**Pdik1l – Serine/threonine-protein kinase PDIK1L in Mus musculus**

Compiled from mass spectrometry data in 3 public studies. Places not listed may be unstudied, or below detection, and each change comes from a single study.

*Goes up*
primary B cells from mouse lymph nodes | activated vs naive | quantified only in Activated control (n=3)

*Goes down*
splenic follicular B cells from mice, sorted and activated in culture with anti-IgM and IL-4 for 24 h | Myc knockout vs control | quantified only in Control (n=3)
splenic CD23+ B cells from mice, purified and stimulated in vitro | TLR9 ligand added vs none, in wild-type B cells stimulated with anti-IgM and anti-CD40 | 1.4× (n=4)
splenic CD23+ B cells from mice, purified and stimulated in vitro | TLR9 ligand added vs none, in Rock1 knockout B cells stimulated with anti-IgM and anti-CD40 | 1.4× (n=4)
mouse MIN6 pancreatic beta-cells | Tmed6 knockdown vs control | 1.6× (n=4)